## DDB1- and CUL4-associated factor 13 (Dmel\CG7275), Drosophila melanogaster

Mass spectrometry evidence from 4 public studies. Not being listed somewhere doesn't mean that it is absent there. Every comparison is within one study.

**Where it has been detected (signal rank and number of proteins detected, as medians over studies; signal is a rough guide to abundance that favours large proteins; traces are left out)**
prepupa [rank 4700 of 6900 (1 study)]

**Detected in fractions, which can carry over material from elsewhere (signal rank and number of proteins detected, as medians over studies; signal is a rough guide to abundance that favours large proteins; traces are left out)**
Kc167 cells, nucleus [rank 480 of 3600 (1 study)]

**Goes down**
P. entomophila infection (6 h) vs uninfected — dissected guts of adult male Drosophila melanogaster — 1.7x (n=5)

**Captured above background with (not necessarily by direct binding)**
UV crosslinked vs non-crosslinked — oligo-dT polyA+ RNA pull-downs from Drosophila S2 cells — 6.3x (n=3)